Caenorhabditis elegans rpl-31 Large ribosomal subunit protein eL31 [Q9U332]

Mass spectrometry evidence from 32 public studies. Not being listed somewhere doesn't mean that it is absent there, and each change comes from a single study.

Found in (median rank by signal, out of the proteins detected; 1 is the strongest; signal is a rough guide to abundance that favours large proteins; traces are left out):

adult worm — #47 of 2100 (1 study)
whole body — #85 of 5100 (8 studies, middle half 50 to 390)
L4 larva — #150 of 3800 (2 studies, 70 to 230)
whole animal — #170 of 4300 (5 studies, 25 to 870)
gonad — #160 of 2500 (1 study)
whole organism — #200 of 4100 (6 studies, 66 to 350)
larva — #200 of 3300 (1 study)
young adult — #340 of 4900 (3 studies, 170 to 450)
intestine — #220 of 2100 (1 study)
embryo — #210 of 1900 (1 study)
germline — #190 of 720 (1 study)
whole worm — #270 of 1400 (1 study)
gravid adult — #480 of 3400 (1 study)
dauer larva — #570 of 3100 (1 study)

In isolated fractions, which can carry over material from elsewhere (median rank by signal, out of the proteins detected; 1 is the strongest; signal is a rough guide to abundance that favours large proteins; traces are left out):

L4 larva, mitochondria — #38 of 5900 (1 study)
whole animal, polysomes — #120 of 2900 (1 study)
whole animal, insoluble fraction — #210 of 3900 (1 study)
whole-animal lysate, soluble fraction — #440 of 4000 (1 study)
whole-animal lysate, insoluble fraction — #430 of 2700 (1 study)

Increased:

L3 larvae (exiting dauer) vs dauer larvae, in whole daf-2(e1370) mutant Caenorhabditis elegans larvae: 5.9x (n=3)

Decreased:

adult day 10 vs adult day 1, in single whole adult Caenorhabditis elegans worms: 2.9x (n=10)
adult day 5 vs adult day 1, in single whole adult Caenorhabditis elegans worms: 3.3x (n=11)
day 6 vs day 0, wild type, in insoluble protein aggregates from Caenorhabditis elegans: 1.6x (n=3)
day 5 vs day 1 of adulthood, wild type, in whole adult C. elegans worms: 1.8x (n=4)
day 15 vs day 1 of adulthood, wild type, in whole adult C. elegans worms: 2.6x (n=4)
daf-2(e1370) vs wild type, both at day 15 of adulthood, in whole adult C. elegans worms: 1.8x (n=4)
adult day 12 vs adult day 2, both control RNAi, in whole adult Caenorhabditis elegans worms fed E. coli HT115: 2.3x (n=5)